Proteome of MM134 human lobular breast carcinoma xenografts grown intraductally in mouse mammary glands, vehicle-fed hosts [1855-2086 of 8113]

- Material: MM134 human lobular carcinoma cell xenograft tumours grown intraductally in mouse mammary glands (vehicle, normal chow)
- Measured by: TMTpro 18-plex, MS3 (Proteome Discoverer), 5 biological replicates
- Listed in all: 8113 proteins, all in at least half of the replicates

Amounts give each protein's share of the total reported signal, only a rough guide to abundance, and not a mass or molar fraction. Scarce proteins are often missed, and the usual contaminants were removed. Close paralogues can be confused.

- NUB1 NEDD8 ultimate buster 1 [Q9Y5A7] from Homo sapiens [0.015%]
- EPS8L1 Epidermal growth factor receptor kinase substrate 8-like protein 1 [Q8TE68] from Homo sapiens [0.015%]
- Iars2 Isoleucine--tRNA ligase, mitochondrial [Q8BIJ6] from Mus musculus [0.015%]
- AK4 Adenylate kinase 4, mitochondrial [P27144] from Homo sapiens [0.015%]
- Aldh7a1 Alpha-aminoadipic semialdehyde dehydrogenase [Q9DBF1] from Mus musculus [0.015%]
- PHYHD1 Phytanoyl-CoA dioxygenase domain-containing protein 1 [Q5SRE7] from Homo sapiens [0.015%]
- Rpn1 Dolichyl-diphosphooligosaccharide--protein glycosyltransferase subunit 1 [Q91YQ5] from Mus musculus [0.015%]
- RRS1 Ribosome biogenesis regulatory protein homolog [Q15050] from Homo sapiens [0.015%]
- SPAG7 Sperm-associated antigen 7 [O75391] from Homo sapiens [0.015%]
- VAPA Vesicle-associated membrane protein-associated protein A [Q9P0L0] from Homo sapiens [0.015%]
- SYP Synaptophysin [P08247] from Homo sapiens [0.015%]
- Lman2 Vesicular integral-membrane protein VIP36 [Q9DBH5] from Mus musculus [0.015%]
- FARP1 FERM, ARHGEF and pleckstrin domain-containing protein 1 [Q9Y4F1] from Homo sapiens [0.015%]
- ACLY ATP-citrate synthase [P53396] from Homo sapiens [0.015%]
- Itih2 Inter-alpha-trypsin inhibitor heavy chain H2 [Q61703] from Mus musculus [0.015%]
- Stam Signal transducing adapter molecule 1 [P70297] from Mus musculus [0.015%]
- Vapb Vesicle-associated membrane protein-associated protein B [Q9QY76] from Mus musculus [0.015%]
- BAG6 Large proline-rich protein BAG6 [P46379] from Homo sapiens [0.015%]
- OGFR Opioid growth factor receptor [Q9NZT2] from Homo sapiens [0.015%]
- PTER N-acetyltaurine hydrolase [Q96BW5] from Homo sapiens [0.015%]
- Sdha Succinate dehydrogenase [ubiquinone] flavoprotein subunit, mitochondrial [Q8K2B3] from Mus musculus [0.015%]
- AARS2 Alanine--tRNA ligase, mitochondrial [Q5JTZ9] from Homo sapiens [0.015%]
- ABCB7 Iron-sulfur clusters transporter ABCB7, mitochondrial [O75027] from Homo sapiens [0.015%]
- TIMM50 Mitochondrial import inner membrane translocase subunit TIM50 [Q3ZCQ8] from Homo sapiens [0.015%]
- Steep1 STING ER exit protein [Q8VDP2] from Mus musculus [0.015%]
- SRSF10 Serine/arginine-rich splicing factor 10 [O75494] from Homo sapiens [0.015%]
- FAM83H Protein FAM83H [Q6ZRV2] from Homo sapiens [0.015%]
- DAP3 Small ribosomal subunit protein mS29 [P51398] from Homo sapiens [0.015%]
- CDK1 Cyclin-dependent kinase 1 [P06493] from Homo sapiens [0.015%]
- ZMYND8 MYND-type zinc finger-containing chromatin reader ZMYND8 [Q9ULU4] from Homo sapiens [0.015%]
- Nebl LIM zinc-binding domain-containing Nebulette [Q9DC07] from Mus musculus [0.014%]
- IRF2BP2 Interferon regulatory factor 2-binding protein 2 [Q7Z5L9] from Homo sapiens [0.014%]
- Ephx2 Bifunctional epoxide hydrolase 2 [P34914] from Mus musculus [0.014%]
- PCMT1 Protein-L-isoaspartate(D-aspartate) O-methyltransferase [P22061] from Homo sapiens [0.014%]
- ERLEC1 Endoplasmic reticulum lectin 1 [Q96DZ1] from Homo sapiens [0.014%]
- EXOSC10 Exosome complex component 10 [Q01780] from Homo sapiens [0.014%]
- FN3KRP Ketosamine-3-kinase [Q9HA64] from Homo sapiens [0.014%]
- PSMD12 26S proteasome non-ATPase regulatory subunit 12 [O00232] from Homo sapiens [0.014%]
- Spr Sepiapterin reductase [Q64105] from Mus musculus [0.014%]
- SHROOM2 Protein Shroom2 [Q13796] from Homo sapiens [0.014%]
- ASMTL Probable bifunctional dTTP/UTP pyrophosphatase/methyltransferase protein [O95671] from Homo sapiens [0.014%]
- NMNAT1 Nicotinamide/nicotinic acid mononucleotide adenylyltransferase 1 [Q9HAN9] from Homo sapiens [0.014%]
- USP11 Ubiquitin carboxyl-terminal hydrolase 11 [P51784] from Homo sapiens [0.014%]
- AGFG1 Arf-GAP domain and FG repeat-containing protein 1 [P52594] from Homo sapiens [0.014%]
- Cpn2 Carboxypeptidase N subunit 2 [Q9DBB9] from Mus musculus [0.014%]
- BCAP31 B-cell receptor-associated protein 31 [P51572] from Homo sapiens [0.014%]
- Asph Aspartyl/asparaginyl beta-hydroxylase [Q8BSY0] from Mus musculus [0.014%]
- Col18a1 Collagen alpha-1(XVIII) chain [P39061] from Mus musculus [0.014%]
- Qdpr Dihydropteridine reductase [Q8BVI4] from Mus musculus [0.014%]
- RRP1 Ribosomal RNA processing protein 1 homolog A [P56182] from Homo sapiens [0.014%]
- SNX27 Sorting nexin-27 [Q96L92] from Homo sapiens [0.014%]
- RBBP6 E3 ubiquitin-protein ligase RBBP6 [Q7Z6E9] from Homo sapiens [0.014%]
- TBCE Tubulin-specific chaperone E [Q15813] from Homo sapiens [0.014%]
- REPS1 RalBP1-associated Eps domain-containing protein 1 [Q96D71] from Homo sapiens [0.014%]
- Hdgf Hepatoma-derived growth factor [P51859] from Mus musculus [0.014%]
- GRHL2 Grainyhead-like protein 2 homolog [Q6ISB3] from Homo sapiens [0.014%]
- ARK2N Protein ARK2N [Q96B23] from Homo sapiens [0.014%]
- Myl11 Myosin regulatory light chain 11 [P97457] from Mus musculus [0.014%]
- Cdv3 Protein CDV3 [Q4VAA2] from Mus musculus [0.014%]
- UAP1L1 UDP-N-acetylhexosamine pyrophosphorylase-like protein 1 [Q3KQV9] from Homo sapiens [0.014%]
- Pygl Glycogen phosphorylase, liver form [Q9ET01] from Mus musculus [0.014%]
- BAIAP2L1 BAR/IMD domain-containing adapter protein 2-like 1 [Q9UHR4] from Homo sapiens [0.014%]
- Slc4a1 Band 3 anion transport protein [P04919] from Mus musculus [0.014%]
- GTF3C3 General transcription factor 3C polypeptide 3 [Q9Y5Q9] from Homo sapiens [0.014%]
- UQCC2 Ubiquinol-cytochrome c reductase complex assembly factor 2 [Q9BRT2] from Homo sapiens [0.014%]
- COA4 Cytochrome c oxidase assembly factor 4 homolog, mitochondrial [Q9NYJ1] from Homo sapiens [0.014%]
- Hdac2 Histone deacetylase 2 [P70288] from Mus musculus [0.014%]
- VAV2 Guanine nucleotide exchange factor VAV2 [P52735] from Homo sapiens [0.014%]
- Hsd11b1 11-beta-hydroxysteroid dehydrogenase 1 [P50172] from Mus musculus [0.014%]
- Cycs Cytochrome c, somatic [P62897] from Mus musculus [0.014%]
- Cadm3 Cell adhesion molecule 3 [Q99N28] from Mus musculus [0.014%]
- Serping1 Plasma protease C1 inhibitor [P97290] from Mus musculus [0.014%]
- GSTZ1 Maleylacetoacetate isomerase [O43708] from Homo sapiens [0.014%]
- CYP1B1 Cytochrome P450 1B1 [Q16678] from Homo sapiens [0.014%]
- COG7 Conserved oligomeric Golgi complex subunit 7 [P83436] from Homo sapiens [0.014%]
- STXBP1 Syntaxin-binding protein 1 [P61764] from Homo sapiens [0.014%]
- RAD23A UV excision repair protein RAD23 homolog A [P54725] from Homo sapiens [0.014%]
- Nefh Neurofilament heavy polypeptide [P19246] from Mus musculus [0.014%]
- GSPT1 Eukaryotic peptide chain release factor GTP-binding subunit ERF3A [P15170] from Homo sapiens [0.014%]
- TRAPPC8 Trafficking protein particle complex subunit 8 [Q9Y2L5] from Homo sapiens [0.014%]
- AKAP8 A-kinase anchor protein 8 [O43823] from Homo sapiens [0.014%]
- SKIC2 Superkiller complex protein 2 [Q15477] from Homo sapiens [0.014%]
- Podn Podocan [Q7TQ62] from Mus musculus [0.014%]
- PYCR1 Pyrroline-5-carboxylate reductase 1, mitochondrial [P32322] from Homo sapiens [0.014%]
- ALAD Delta-aminolevulinic acid dehydratase [P13716] from Homo sapiens [0.014%]
- LACTB2 Endoribonuclease LACTB2 [Q53H82] from Homo sapiens [0.014%]
- Pomp Proteasome maturation protein [Q9CQT5] from Mus musculus [0.014%]
- DHPS Deoxyhypusine synthase [P49366] from Homo sapiens [0.014%]
- PSME2 Proteasome activator complex subunit 2 [Q9UL46] from Homo sapiens [0.014%]
- NUP133 Nuclear pore complex protein Nup133 [Q8WUM0] from Homo sapiens [0.014%]
- SETD3 Actin-histidine N-methyltransferase [Q86TU7] from Homo sapiens [0.014%]
- Cygb Cytoglobin [Q9CX80] from Mus musculus [0.014%]
- GYG1 Glycogenin-1 [P46976] from Homo sapiens [0.014%]
- RETREG2 Reticulophagy regulator 2 [Q8NC44] from Homo sapiens [0.014%]
- PIK3C2A Phosphatidylinositol 4-phosphate 3-kinase C2 domain-containing subunit alpha [O00443] from Homo sapiens [0.014%]
- ARPC1B Actin-related protein 2/3 complex subunit 1B [O15143] from Homo sapiens [0.014%]
- Naxd ATP-dependent (S)-NAD(P)H-hydrate dehydratase [Q9CZ42] from Mus musculus [0.014%]
- Acads Short-chain specific acyl-CoA dehydrogenase, mitochondrial [Q07417] from Mus musculus [0.014%]
- SDC4 Syndecan-4 [P31431] from Homo sapiens [0.014%]
- TPP2 Tripeptidyl-peptidase 2 [P29144] from Homo sapiens [0.014%]
- UBR1 E3 ubiquitin-protein ligase UBR1 [Q8IWV7] from Homo sapiens [0.014%]
- Sdf2l1 Stromal cell-derived factor 2-like protein 1 [Q9ESP1] from Mus musculus [0.014%]
- Serpinc1 Antithrombin-III [P32261] from Mus musculus [0.014%]
- UNC45A Protein unc-45 homolog A [Q9H3U1] from Homo sapiens [0.014%]
- Zyx Zyxin [Q62523] from Mus musculus [0.014%]
- Park7 Parkinson disease protein 7 homolog [Q99LX0] from Mus musculus [0.014%]
- Acadm Medium-chain specific acyl-CoA dehydrogenase, mitochondrial [P45952] from Mus musculus [0.014%]
- Metap2 Methionine aminopeptidase 2 [O08663] from Mus musculus [0.014%]
- RPL13A Large ribosomal subunit protein uL13 [P40429] from Homo sapiens [0.014%]
- BRK1 Protein BRICK1 [Q8WUW1] from Homo sapiens [0.014%]
- TRAP1 Heat shock protein 75 kDa, mitochondrial [Q12931] from Homo sapiens [0.014%]
- NIBAN2 Protein Niban 2 [Q96TA1] from Homo sapiens [0.014%]
- CASP6 Caspase-6 [P55212] from Homo sapiens [0.014%]
- RSRC1 Serine/Arginine-related protein 53 [Q96IZ7] from Homo sapiens [0.014%]
- Cwc15 Spliceosome-associated protein CWC15 homolog [Q9JHS9] from Mus musculus [0.014%]
- Mia3 Transport and Golgi organization protein 1 homolog [Q8BI84] from Mus musculus [0.014%]
- Aifm1 Apoptosis-inducing factor 1, mitochondrial [Q9Z0X1] from Mus musculus [0.014%]
- TRAF2 TNF receptor-associated factor 2 [Q12933] from Homo sapiens [0.014%]
- PTP4A2 Protein tyrosine phosphatase type IVA 2 [Q12974] from Homo sapiens [0.014%]
- GLRX Glutaredoxin-1 [P35754] from Homo sapiens [0.014%]
- FAHD2A Oxaloacetate tautomerase FAHD2A, mitochondrial [Q96GK7] from Homo sapiens [0.014%]
- REEP5 Receptor expression-enhancing protein 5 [Q00765] from Homo sapiens [0.014%]
- Pgam2 Phosphoglycerate mutase 2 [O70250] from Mus musculus [0.014%]
- Hal Histidine ammonia-lyase [P35492] from Mus musculus [0.014%]
- GMDS GDP-mannose 4,6 dehydratase [O60547] from Homo sapiens [0.014%]
- GOLIM4 Golgi integral membrane protein 4 [O00461] from Homo sapiens [0.014%]
- TFAP2A Transcription factor AP-2-alpha [P05549] from Homo sapiens [0.014%]
- MMUT Methylmalonyl-CoA mutase, mitochondrial [P22033] from Homo sapiens [0.014%]
- Nsfl1c NSFL1 cofactor p47 [Q9CZ44] from Mus musculus [0.014%]
- RHOG Rho-related GTP-binding protein RhoG [P84095] from Homo sapiens [0.014%]
- HIRIP3 HIRA-interacting protein 3 [Q9BW71] from Homo sapiens [0.014%]
- LMCD1 LIM and cysteine-rich domains protein 1 [Q9NZU5] from Homo sapiens [0.014%, detected in 3 of 5]
- Lrpap1 Alpha-2-macroglobulin receptor-associated protein [P55302] from Mus musculus [0.014%]
- RBM12B RNA-binding protein 12B [Q8IXT5] from Homo sapiens [0.014%]
- MIER1 Mesoderm induction early response protein 1 [Q8N108] from Homo sapiens [0.014%]
- FDPS Farnesyl pyrophosphate synthase [P14324] from Homo sapiens [0.014%]
- Pdlim1 PDZ and LIM domain protein 1 [O70400] from Mus musculus [0.014%]
- TWF1 Twinfilin-1 [Q12792] from Homo sapiens [0.014%]
- FUNDC2 FUN14 domain-containing protein 2 [Q9BWH2] from Homo sapiens [0.014%]
- SCRN1 Secernin-1 [Q12765] from Homo sapiens [0.014%]
- Syap1 Synapse-associated protein 1 [Q9D5V6] from Mus musculus [0.014%]
- CDK4 Cyclin-dependent kinase 4 [P11802] from Homo sapiens [0.014%]
- LGALSL Galectin-related protein [Q3ZCW2] from Homo sapiens [0.014%]
- Pgm1 Phosphoglucomutase-1 [Q9D0F9] from Mus musculus [0.014%]
- SUMO4 Small ubiquitin-related modifier 4 [Q6EEV6] from Homo sapiens [0.014%]
- CRAT Carnitine O-acetyltransferase [P43155] from Homo sapiens [0.014%]
- GNB1 Guanine nucleotide-binding protein G(I)/G(S)/G(T) subunit beta-1 [P62873] from Homo sapiens [0.014%]
- Tln1 Talin-1 [P26039] from Mus musculus [0.014%]
- KLC3 Kinesin light chain 3 [Q6P597] from Homo sapiens [0.014%]
- Ckb Creatine kinase B-type [Q04447] from Mus musculus [0.014%]
- Tns1 Tensin-1 [E9Q0S6] from Mus musculus [0.014%]
- SMARCE1 SWI/SNF-related matrix-associated actin-dependent regulator of chromatin subfamily E member 1 [Q969G3] from Homo sapiens [0.014%]
- NDUFS4 NADH dehydrogenase [ubiquinone] iron-sulfur protein 4, mitochondrial [O43181] from Homo sapiens [0.014%]
- ATP2B4 Plasma membrane calcium-transporting ATPase 4 [P23634] from Homo sapiens [0.014%]
- SACM1L Phosphatidylinositol-3-phosphatase SAC1 [Q9NTJ5] from Homo sapiens [0.014%]
- Ech1 Delta(3,5)-Delta(2,4)-dienoyl-CoA isomerase, mitochondrial [O35459] from Mus musculus [0.014%]
- PAK2 Serine/threonine-protein kinase PAK 2 [Q13177] from Homo sapiens [0.014%]
- STIM1 Stromal interaction molecule 1 [Q13586] from Homo sapiens [0.014%]
- Itsn1 Intersectin-1 [Q9Z0R4] from Mus musculus [0.014%]
- PFDN5 Prefoldin subunit 5 [Q99471] from Homo sapiens [0.014%]
- Hdac1 Histone deacetylase 1 [O09106] from Mus musculus [0.014%]
- Tnni2 Troponin I, fast skeletal muscle [P13412] from Mus musculus [0.014%]
- ZNF703 Zinc finger protein 703 [Q9H7S9] from Homo sapiens [0.014%]
- Hsdl2 Hydroxysteroid dehydrogenase-like protein 2 [Q2TPA8] from Mus musculus [0.014%]
- BRD3 Bromodomain-containing protein 3 [Q15059] from Homo sapiens [0.014%]
- M6PR Cation-dependent mannose-6-phosphate receptor [P20645] from Homo sapiens [0.014%]
- Pnpla2 Patatin-like phospholipase domain-containing protein 2 [Q8BJ56] from Mus musculus [0.013%]
- ADPGK ADP-dependent glucokinase [Q9BRR6] from Homo sapiens [0.013%]
- USP10 Ubiquitin carboxyl-terminal hydrolase 10 [Q14694] from Homo sapiens [0.013%]
- CD2BP2 CD2 antigen cytoplasmic tail-binding protein 2 [O95400] from Homo sapiens [0.013%]
- Crat Carnitine O-acetyltransferase [P47934] from Mus musculus [0.013%]
- Nucb1 Nucleobindin-1 [Q02819] from Mus musculus [0.013%]
- PADI2 Protein-arginine deiminase type-2 [Q9Y2J8] from Homo sapiens [0.013%]
- Eef1d Elongation factor 1-delta [P57776] from Mus musculus [0.013%]
- NACC1 Nucleus accumbens-associated protein 1 [Q96RE7] from Homo sapiens [0.013%]
- PLXNB2 Plexin-B2 [O15031] from Homo sapiens [0.013%]
- HSF1 Heat shock factor protein 1 [Q00613] from Homo sapiens [0.013%]
- GRSF1 G-rich sequence factor 1 [Q12849] from Homo sapiens [0.013%]
- GGT1 Glutathione hydrolase 1 proenzyme [P19440] from Homo sapiens [0.013%]
- HCCS Holocytochrome c-type synthase [P53701] from Homo sapiens [0.013%]
- STRN3 Striatin-3 [Q13033] from Homo sapiens [0.013%]
- Naalad2 N-acetylated-alpha-linked acidic dipeptidase 2 [Q9CZR2] from Mus musculus [0.013%]
- ATRX Transcriptional regulator ATRX [P46100] from Homo sapiens [0.013%]
- JMJD6 Bifunctional arginine demethylase and lysyl-hydroxylase JMJD6 [Q6NYC1] from Homo sapiens [0.013%]
- MRPL4 Large ribosomal subunit protein uL4m [Q9BYD3] from Homo sapiens [0.013%]
- PFDN4 Prefoldin subunit 4 [Q9NQP4] from Homo sapiens [0.013%]
- WDR33 pre-mRNA 3' end processing protein WDR33 [Q9C0J8] from Homo sapiens [0.013%]
- Pls3 Plastin-3 [Q99K51] from Mus musculus [0.013%]
- TNRC6B Trinucleotide repeat-containing gene 6B protein [Q9UPQ9] from Homo sapiens [0.013%]
- CD99 CD99 antigen [P14209] from Homo sapiens [0.013%]
- Mtpn Myotrophin [P62774] from Mus musculus [0.013%]
- Gatd3 Glutamine amidotransferase-like class 1 domain-containing protein 3, mitochondrial [Q9D172] from Mus musculus [0.013%]
- Pebp1 Phosphatidylethanolamine-binding protein 1 [P70296] from Mus musculus [0.013%]
- Oxct1 Succinyl-CoA:3-ketoacid coenzyme A transferase 1, mitochondrial [Q9D0K2] from Mus musculus [0.013%]
- LCMT1 Leucine carboxyl methyltransferase 1 [Q9UIC8] from Homo sapiens [0.013%]
- PSMC4 26S proteasome regulatory subunit 6B [P43686] from Homo sapiens [0.013%]
- Ctcf Transcriptional repressor CTCF [Q61164] from Mus musculus [0.013%]
- DHRS7 Dehydrogenase/reductase SDR family member 7 [Q9Y394] from Homo sapiens [0.013%]
- Nomo1 BOS complex subunit NOMO1 [Q6GQT9] from Mus musculus [0.013%]
- SNRPE Small nuclear ribonucleoprotein E [P62304] from Homo sapiens [0.013%]
- CCT3 T-complex protein 1 subunit gamma [P49368] from Homo sapiens [0.013%]
- DAD1 Dolichyl-diphosphooligosaccharide--protein glycosyltransferase subunit DAD1 [P61803] from Homo sapiens [0.013%]
- BRI3BP BRI3-binding protein [Q8WY22] from Homo sapiens [0.013%]
- OAT Ornithine aminotransferase, mitochondrial [P04181] from Homo sapiens [0.013%]
- NUDT16 U8 snoRNA-decapping enzyme [Q96DE0] from Homo sapiens [0.013%]
- SEC62 Translocation protein SEC62 [Q99442] from Homo sapiens [0.013%]
- Anxa2 Annexin A2 [P07356] from Mus musculus [0.013%]
- Man2b1 Lysosomal alpha-mannosidase [O09159] from Mus musculus [0.013%]
- Lmnb2 Lamin-B2 [P21619] from Mus musculus [0.013%]
- Fhl1 Four and a half LIM domains protein 1 [P97447] from Mus musculus [0.013%]
- EIF4G1 Eukaryotic translation initiation factor 4 gamma 1 [Q04637] from Homo sapiens [0.013%]
- XPC DNA repair protein complementing XP-C cells [Q01831] from Homo sapiens [0.013%]
- Gsr Glutathione reductase, mitochondrial [P47791] from Mus musculus [0.013%]
- NAPB Beta-soluble NSF attachment protein [Q9H115] from Homo sapiens [0.013%]
- HMGN3 High mobility group nucleosome-binding domain-containing protein 3 [Q15651] from Homo sapiens [0.013%]
- GLA Alpha-galactosidase A [P06280] from Homo sapiens [0.013%]
- Prkrip1 PRKR-interacting protein 1 [Q9CWV6] from Mus musculus [0.013%]
- Pdzk1 Na(+)/H(+) exchange regulatory cofactor NHE-RF3 [Q9JIL4] from Mus musculus [0.013%]
- NUP88 Nuclear pore complex protein Nup88 [Q99567] from Homo sapiens [0.013%]
- SRPRA Signal recognition particle receptor subunit alpha [P08240] from Homo sapiens [0.013%]
- ABAT 4-aminobutyrate aminotransferase, mitochondrial [P80404] from Homo sapiens [0.013%]
- SRPRB Signal recognition particle receptor subunit beta [Q9Y5M8] from Homo sapiens [0.013%]
- GRK2 Beta-adrenergic receptor kinase 1 [P25098] from Homo sapiens [0.013%]
- Hsd17b12 Very-long-chain 3-oxoacyl-CoA reductase [O70503] from Mus musculus [0.013%]
- CROCC Rootletin [Q5TZA2] from Homo sapiens [0.013%]
- GPD2 Glycerol-3-phosphate dehydrogenase, mitochondrial [P43304] from Homo sapiens [0.013%]
- ZNF346 Zinc finger protein 346 [Q9UL40] from Homo sapiens [0.013%]
- Rab31 Ras-related protein Rab-31 [Q921E2] from Mus musculus [0.013%]
- AFDN Afadin [P55196] from Homo sapiens [0.013%]
- GGH Gamma-glutamyl hydrolase [Q92820] from Homo sapiens [0.013%]
- KLRG2 Killer cell lectin-like receptor subfamily G member 2 [A4D1S0] from Homo sapiens [0.013%]
- SOWAHC Ankyrin repeat domain-containing protein SOWAHC [Q53LP3] from Homo sapiens [0.013%]